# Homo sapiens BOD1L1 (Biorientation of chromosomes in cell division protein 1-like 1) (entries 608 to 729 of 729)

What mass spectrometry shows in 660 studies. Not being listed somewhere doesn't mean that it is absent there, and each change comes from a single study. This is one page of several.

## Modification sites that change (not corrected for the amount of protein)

• S2932 phosphorylation (Q8NFC6): human retinal pigment epithelial cells | okadaic acid vs untreated | 2× higher (n=3)
• S2954 phosphorylation (Q8NFC6): human A549 cells | HBSS starvation (1 h) vs fed DMEM | 2.5× lower (n=6)
• S2954 phosphorylation (Q8NFC6): human BL-2 Burkitt lymphoma cells | 30 min anti-IgM stimulation vs unstimulated, both with DMSO solvent | 1.4× higher (n=2)
• S2954 phosphorylation (Q8NFC6): human NCI-H358 lung cancer cells | MRTX1257 (24 h) vs DMSO | 1.8× lower (n=4)
• S2954 phosphorylation (Q8NFC6): human PANC-1 pancreatic carcinoma cells | vvDD-IL2 vaccinia virus infection vs mock | 1.4× higher (n=4)
• S2963 phosphorylation (Q8NFC6): human PANC-1 pancreatic carcinoma cells | vvDD-IL2 vaccinia virus infection vs mock | 1.5× higher (n=4)
• S2964 phosphorylation (Q8NFC6): human BL-2 Burkitt lymphoma cells | 30 min anti-IgM stimulation vs unstimulated, both with DMSO solvent | 1.3× lower (n=2)
• S2964 phosphorylation (Q8NFC6): human OVCAR5 ovarian cancer cells | cisplatin for 24 h vs untreated, V5-CT45 cells | 4.4× lower (n=4)
• S2964 phosphorylation (Q8NFC6): human PANC-1 pancreatic carcinoma cells | vvDD-IL2 vaccinia virus infection vs mock | 1.4× higher (n=4)
• S2973 phosphorylation (Q8NFC6): human BL-2 Burkitt lymphoma cells | 30 min anti-IgM stimulation vs unstimulated, both with DMSO solvent | 1.5× higher (n=2)
• S2973 phosphorylation (Q8NFC6): human NCI-H358 lung cancer cells | MRTX1257 (24 h) vs DMSO | 2.7× lower (n=4)
• S2973 phosphorylation (Q8NFC6): human foreskin fibroblast HFF-1 cells | monkeypox virus infection (24 h) vs mock | 2.2× lower (n=5)
• S2973 phosphorylation (Q8NFC6): human MIA PaCa-2 pancreatic cancer cells | MRTX1257 (24 h) vs DMSO | 1.3× lower (n=4)
• S2973 phosphorylation (Q8NFC6): human skin-derived mast cells cultured from skin | SCF (8 min) vs untreated | 6.5× higher (n=3)
• S2973 phosphorylation (Q8NFC6): human skin-derived mast cells cultured from skin | SCF (30 min) vs untreated | 5.5× higher (n=3)
• S2973 phosphorylation (Q8NFC6): human skin-derived mast cells cultured from foreskin tissue | SCF (8 min) vs untreated | 6.5× higher (n=3)
• S2973 phosphorylation (Q8NFC6): human skin-derived mast cells cultured from foreskin tissue | SCF (30 min) vs untreated | 5.5× higher (n=3)
• S2973 phosphorylation (Q8NFC6): human pluripotent stem cells differentiating into cerebral organoids | 1 day vs 0 min of differentiation | 1.4× higher (n=4)
• S2973 phosphorylation (Q8NFC6): human pluripotent stem cells differentiating into cerebral organoids | 4 days vs 0 min of differentiation | 1.4× higher (n=4)
• S2973 phosphorylation (Q8NFC6): human SU-DHL-4 cells | additional 10% serum (10 min) vs untreated | 36× higher (n=4)
• S2986 phosphorylation (Q8NFC6): human NCI-H358 lung cancer cells | MRTX1257 (24 h) vs DMSO | 1.4× higher (n=4)
• S2986 phosphorylation (Q8NFC6): human foreskin fibroblast HFF-1 cells | monkeypox virus infection (12 h) vs mock | 1.8× higher (n=5)
• S2986 phosphorylation (Q8NFC6): human MIA PaCa-2 pancreatic cancer cells | MRTX1257 (24 h) vs DMSO | 1.5× higher (n=4)
• S2986 phosphorylation (Q8NFC6): human pancreatic ductal adenocarcinoma cells | copanlisib plus subasumstat (24 h) vs vehicle control (24 h) | 1.6× higher (n=3)
• S2986 phosphorylation (Q8NFC6): human retinal pigment epithelial cells | okadaic acid vs untreated | 2.2× lower (n=3)
• S2986 phosphorylation (Q8NFC6): human RPE1 epithelial cells | DYRK1B-SFB overexpression (doxycycline, 36 h) vs DYRK1B control line | 1.7× lower (n=2)
• S2986 phosphorylation (Q8NFC6): human SW-480 colorectal adenocarcinoma cells | LB-100 (4 µM, 12 h) vs untreated | 1.6× lower (n=4)
• S3019 phosphorylation (Q8NFC6): human ACHN kidney cancer cells with RICTOR shRNA vs human ACHN kidney cancer cells with scrambled shRNA | RICTOR shRNA vs scrambled shRNA, both not irradiated | 1.7× lower (n=4)
• S3019 phosphorylation (Q8NFC6): FACS-sorted erythroid cells from in vitro differentiation of human CD34+ hematopoietic stem and progenitor cells | orthochromatic stage vs polychromatophilic stage | 1.8× lower (n=4)
• S3019 phosphorylation (Q8NFC6): human NCI-H358 lung cancer cells | MRTX1257 (24 h) vs DMSO | 1.5× lower (n=4)
• S3019 phosphorylation (Q8NFC6): human HMEC-1 microvascular endothelial cells | calcium ionophore-derived EVs (30 min) vs PBS | 1.6× higher (n=3)
• S3019 phosphorylation (Q8NFC6): human Jurkat T cells | activation for 6 h vs unstimulated | 1.8× lower (n=3)
• S3019 phosphorylation (Q8NFC6): human OVCAR5 ovarian cancer cells | cisplatin for 24 h vs untreated, V5 control cells | 2.1× lower (n=4)
• S3019 phosphorylation (Q8NFC6): human OVCAR5 ovarian cancer cells | cisplatin for 24 h vs untreated, V5-CT45 cells | 2.4× lower (n=4)
• S3019 phosphorylation (Q8NFC6): human RPE1 epithelial cells | DYRK1B-SFB overexpression (doxycycline, 36 h) vs DYRK1B control line | 2.6× lower (n=2)
• S3019 phosphorylation (Q8NFC6): human SW837 colorectal cancer cells | MRTX1257 (24 h) vs DMSO | 1.3× lower (n=4)
• S3029 phosphorylation (Q8NFC6): human 59M ovarian cancer cells | CT45 siRNA vs control siRNA, untreated | 1.6× lower (n=4)
• S3029 phosphorylation (Q8NFC6): human OVCAR5 ovarian cancer cells | cisplatin for 24 h vs untreated, V5 control cells | 1.8× lower (n=4)
• S3029 phosphorylation (Q8NFC6): human OVCAR5 ovarian cancer cells | cisplatin for 24 h vs untreated, V5-CT45 cells | 2.5× lower (n=4)
• S3029 phosphorylation (Q8NFC6): human retinal pigment epithelial cells | okadaic acid vs untreated | 1.4× lower (n=3)
• S458 phosphorylation (Q8NFC6): human PANC-1 pancreatic carcinoma cells | vvDD-IL2 vaccinia virus infection vs mock | 2.1× higher (n=4)
• S482 phosphorylation (Q8NFC6): human OVCAR5 ovarian cancer cells | cisplatin for 24 h vs untreated, V5-CT45 cells | 1.8× higher (n=4)
• S482 phosphorylation (Q8NFC6): human RPE1 epithelial cells | DYRK1B-SFB overexpression (doxycycline, 36 h) vs DYRK1B control line | 1.7× higher (n=2)
• S482 phosphorylation (Q8NFC6): human RPE-1 retinal pigment epithelial cells | kinase-dead DYRK1A(K188R)-SFB vs wild-type DYRK1A-SFB overexpression | 1.3× lower (n=4)
• S484 phosphorylation (Q8NFC6): human MIA PaCa-2 pancreatic cancer cells | MRTX1257 (24 h) vs DMSO | 1.4× higher (n=4)
• S484 phosphorylation (Q8NFC6): human OVCAR5 ovarian cancer cells | cisplatin for 24 h vs untreated, V5-CT45 cells | 1.8× higher (n=4)
• S484 phosphorylation (Q8NFC6): human SW837 colorectal cancer cells | MRTX1257 (24 h) vs DMSO | 1.3× higher (n=4)
• S538 phosphorylation (Q8NFC6): human NCI-H358 lung cancer cells | MRTX1257 (24 h) vs DMSO | 1.4× higher (n=4)
• S538 phosphorylation (Q8NFC6): human PANC-1 pancreatic carcinoma cells | vvDD-IL2 vaccinia virus infection vs mock | 1.7× higher (n=4)
• S538 phosphorylation (Q8NFC6): human retinal pigment epithelial cells | okadaic acid vs untreated | 1.8× higher (n=3)
• S538 phosphorylation (Q8NFC6): human RPE1 epithelial cells | DYRK1B-SFB overexpression (doxycycline, 36 h) vs DYRK1B control line | 1.3× higher (n=2)
• S538 phosphorylation (Q8NFC6): human RPE-1 retinal pigment epithelial cells | DYRK1A(WT)-SFB overexpression vs parental | 3.1× higher (n=4)
• S538 phosphorylation (Q8NFC6): human RPE-1 retinal pigment epithelial cells | kinase-dead DYRK1A(K188R)-SFB vs wild-type DYRK1A-SFB overexpression | 3.6× lower (n=4)
• S538 phosphorylation (Q8NFC6): human skin-derived mast cells cultured from skin | SCF (8 min) vs untreated | 2.9× higher (n=3)
• S538 phosphorylation (Q8NFC6): human skin-derived mast cells cultured from skin | SCF (30 min) vs untreated | 3.7× higher (n=3)
• S538 phosphorylation (Q8NFC6): human skin-derived mast cells cultured from foreskin tissue | SCF (8 min) vs untreated | 2.9× higher (n=3)
• S538 phosphorylation (Q8NFC6): human skin-derived mast cells cultured from foreskin tissue | SCF (30 min) vs untreated | 3.7× higher (n=3)
• S538 phosphorylation (Q8NFC6): human pluripotent stem cells differentiating into cerebral organoids | 8 days vs 0 min of differentiation | 1.7× higher (n=4)
• S635 phosphorylation (Q8NFC6): human 5637 bladder cancer cells | hypoxia and glucose deprivation vs normoxia and glucose-replete | 1.8× higher (n=3)
• S635 phosphorylation (Q8NFC6): human BL-2 Burkitt lymphoma cells | 30 min anti-IgM stimulation vs unstimulated, both with DMSO solvent | 1.5× higher (n=2)
• S635 phosphorylation (Q8NFC6): human BT-474 cells | 10% serum (10 min) vs untreated | 2.8× higher (n=4)
• S635 phosphorylation (Q8NFC6): human cardiac myocytes (HCM) in culture | 10% serum (10 min) vs untreated | 2.2× higher (n=4)
• S635 phosphorylation (Q8NFC6): human DLD-1 cells | 10% serum (10 min) vs untreated | 5.1× higher (n=4)
• S635 phosphorylation (Q8NFC6): human HaCaT cells | 10% serum (10 min) vs untreated | 8.4× higher (n=4)
• S635 phosphorylation (Q8NFC6): human HCT116 cells | Salmonella infection (30 min) vs uninfected | 3.3× higher (n=3)
• S635 phosphorylation (Q8NFC6): human HCT116 cells | Salmonella infection (2 h) vs uninfected | 2.2× higher (n=3)
• S635 phosphorylation (Q8NFC6): human hepatocellular carcinoma cells, phosphopeptide-enriched | glucagon vs vehicle | 4.1× higher (n=4)
• S635 phosphorylation (Q8NFC6): human HepG2 cells | 10% serum (10 min) vs untreated | 2.7× higher (n=4)
• S635 phosphorylation (Q8NFC6): human MCF-7 breast cancer cells | FGF4 (1 h) vs untreated | 8.7× higher (n=3)
• S635 phosphorylation (Q8NFC6): human MCF7 breast cancer cells | EGF 5 nM (10 min) vs unstimulated in LTED cells | 6× higher (n=3)
• S635 phosphorylation (Q8NFC6): human MIA PaCa-2 cells | 10% serum (10 min) vs untreated | 2× higher (n=4)
• S635 phosphorylation (Q8NFC6): human ML-1 cells | 10% serum (10 min) vs untreated | 2.1× higher (n=4)
• S635 phosphorylation (Q8NFC6): human SH-SY5Y neuroblastoma cells, serum-starved for 4 h | 1Ins analog (10 nM, 15 min) vs unstimulated | quantified only in 1Ins analog (n=6)
• S635 phosphorylation (Q8NFC6): human skin-derived mast cells cultured from skin | SCF (8 min) vs untreated | 5.2× higher (n=3)
• S635 phosphorylation (Q8NFC6): human skin-derived mast cells cultured from skin | SCF (30 min) vs untreated | quantified only in SCF 30 min (n=3)
• S635 phosphorylation (Q8NFC6): human skin-derived mast cells cultured from foreskin tissue | SCF (8 min) vs untreated | quantified only in SCF 8 min (n=3)
• S635 phosphorylation (Q8NFC6): human skin-derived mast cells cultured from foreskin tissue | SCF (30 min) vs untreated | quantified only in SCF 30 min (n=3)
• S635 phosphorylation (Q8NFC6): human pluripotent stem cells differentiating into cerebral organoids | 8 days vs 0 min of differentiation | 1.8× higher (n=4)
• S635 phosphorylation (Q8NFC6): CMAS knockout THP-1 macrophages stimulated with LPS | lipid-tethered Siglec-9 glycopolypeptide vs vehicle, both with LPS for 5 min | 1.8× higher (n=3)
• S635 phosphorylation (Q8NFC6): human WM239a melanoma cells stably expressing BRAF V600E | trametinib (1 µM, 2 h) vs DMSO | 6.8× lower (n=4)
• S659 phosphorylation (Q8NFC6): human BT-474 cells | 10% serum (10 min) vs untreated | 81× higher (n=4)
• S659 phosphorylation (Q8NFC6): human DLD-1 cells | 10% serum (10 min) vs untreated | 400× higher (n=4)
• S659 phosphorylation (Q8NFC6): human HaCaT cells | 10% serum (10 min) vs untreated | 250× higher (n=4)
• S800 phosphorylation (Q8NFC6): human BL-2 Burkitt lymphoma cells | 30 min anti-IgM stimulation vs unstimulated, both with DMSO solvent | 3.6× higher (n=2)
• S800 phosphorylation (Q8NFC6): human hepatocellular carcinoma cells, phosphopeptide-enriched | glucagon vs vehicle | 8.7× higher (n=4)
• S800 phosphorylation (Q8NFC6): human Jurkat T cells | activation for 6 h vs unstimulated | 1.8× lower (n=3)
• S800 phosphorylation (Q8NFC6): human MCF7 breast cancer cells | EGF 5 nM (10 min) vs unstimulated in LTED cells | 15× higher (n=3)
• S800 phosphorylation (Q8NFC6): human PANC-1 pancreatic carcinoma cells | vvDD-IL2 vaccinia virus infection vs mock | 1.8× higher (n=4)
• S800 phosphorylation (Q8NFC6): human retinal pigment epithelial cells | USP7 inhibitor (2 h) vs untreated | 1.9× higher (n=3)
• S800 phosphorylation (Q8NFC6): human retinal pigment epithelial cells | USP7 inhibitor (4 h) vs untreated | 1.7× higher (n=2)
• S800 phosphorylation (Q8NFC6): human retinal pigment epithelial cells | okadaic acid vs untreated | 2.4× higher (n=3)
• S800 phosphorylation (Q8NFC6): human skin-derived mast cells cultured from skin | SCF (8 min) vs untreated | 14× higher (n=3)
• S800 phosphorylation (Q8NFC6): human skin-derived mast cells cultured from skin | SCF (30 min) vs untreated | 16× higher (n=3)
• S800 phosphorylation (Q8NFC6): human skin-derived mast cells cultured from foreskin tissue | SCF (8 min) vs untreated | 14× higher (n=3)
• S800 phosphorylation (Q8NFC6): human skin-derived mast cells cultured from foreskin tissue | SCF (30 min) vs untreated | 16× higher (n=3)
• S832 phosphorylation (Q8NFC6): human BL-2 Burkitt lymphoma cells | 30 min anti-IgM stimulation vs unstimulated, both with DMSO solvent | 1.9× higher (n=2)
• S868 phosphorylation (Q8NFC6): human NCI-H358 lung cancer cells | MRTX1257 (24 h) vs DMSO | 2.3× lower (n=4)
• S868 phosphorylation (Q8NFC6): human MIA PaCa-2 pancreatic cancer cells | MRTX1257 (24 h) vs DMSO | 1.3× higher (n=4)
• S870 phosphorylation (Q8NFC6): human BL-2 Burkitt lymphoma cells | 30 min anti-IgM stimulation vs unstimulated, both with DMSO solvent | 2× higher (n=2)
• S870 phosphorylation (Q8NFC6): human NCI-H358 lung cancer cells | MRTX1257 (24 h) vs DMSO | 1.7× lower (n=4)
• S870 phosphorylation (Q8NFC6): human PANC-1 pancreatic carcinoma cells | vvDD-IL2 vaccinia virus infection vs mock | 1.4× higher (n=4)
• S902 phosphorylation (Q8NFC6): human coronary artery endothelial cells in culture | VEGFA (15 min) vs untreated | quantified only in VEGFA 15 min (n=4)
• S902 phosphorylation (Q8NFC6): human D425 medulloblastoma cells | bFGF (50 ng/ml, 5 min) vs PBS, both with Prostetin pretreatment | 1.4× higher (n=3)
• T1354 phosphorylation (Q8NFC6): human A549 cells | HBSS starvation (1 h) vs fed DMEM | 1.7× lower (n=6)
• T1354 phosphorylation (Q8NFC6): human BL-2 Burkitt lymphoma cells | 30 min anti-IgM stimulation vs unstimulated, both with DMSO solvent | 3.1× lower (n=2)
• T1354 phosphorylation (Q8NFC6): human PANC-1 pancreatic carcinoma cells | vvDD-IL2 vaccinia virus infection vs mock | 1.7× lower (n=4)
• T1354 phosphorylation (Q8NFC6): human pluripotent stem cells differentiating into cerebral organoids | 4 days vs 0 min of differentiation | 1.5× lower (n=4)
• T1354 phosphorylation (Q8NFC6): human pluripotent stem cells differentiating into cerebral organoids | 8 days vs 0 min of differentiation | 1.8× lower (n=4)
• T2956 phosphorylation (Q8NFC6): human ACHN kidney cancer cells with RICTOR shRNA vs human ACHN kidney cancer cells with scrambled shRNA | RICTOR shRNA vs scrambled shRNA, both after ionizing irradiation | 3× higher (n=4)
• T2956 phosphorylation (Q8NFC6): human HaCaT cells | 10% serum (10 min) vs untreated | 5× higher (n=4)
• T2956 phosphorylation (Q8NFC6): human RPE-1 retinal pigment epithelial cells | DYRK1A(WT)-SFB overexpression vs parental | 1.4× higher (n=4)
• T2956 phosphorylation (Q8NFC6): human RPE-1 retinal pigment epithelial cells | kinase-dead DYRK1A(K188R)-SFB vs wild-type DYRK1A-SFB overexpression | 1.5× lower (n=4)
• T658 phosphorylation (Q8NFC6): human DLD-1 cells | 10% serum (10 min) vs untreated | 22× higher (n=4)
• T658 phosphorylation (Q8NFC6): human HCT116 cells | Salmonella infection (30 min) vs uninfected | 5× higher (n=3)
• T658 phosphorylation (Q8NFC6): human HCT116 cells | Salmonella infection (2 h) vs uninfected | 2.9× higher (n=3)
• T658 phosphorylation (Q8NFC6): human HCT116 cells | Salmonella infection for 2 h vs 30 min | 1.7× lower (n=3)
• T658 phosphorylation (Q8NFC6): mononuclear cells from acute myeloid leukemia patient blood, snap-frozen | overnight delay vs direct processing, both snap-frozen | quantified only in overnight, snap-frozen (n=2)
• T658 phosphorylation (Q8NFC6): human SU-DHL-4 cells | additional 10% serum (10 min) vs untreated | 7.7× higher (n=4)
• T660 phosphorylation (Q8NFC6): human BL-2 Burkitt lymphoma cells | 30 min anti-IgM stimulation vs unstimulated, both with DMSO solvent | 1.5× lower (n=2)
• T733 phosphorylation (Q8NFC6): human OVCAR-8 ovarian cancer cells | brigatinib (2.5 µM, 1 h) vs untreated | 2.9× lower (n=3)
• T733 phosphorylation (Q8NFC6): human OVCAR-8 ovarian cancer cells | brigatinib (2.5 µM, 24 h) vs untreated | 2.1× lower (n=3)
• Y871 phosphorylation (Q8NFC6): human NCI-H358 lung cancer cells | MRTX1257 (24 h) vs DMSO | 1.6× lower (n=4)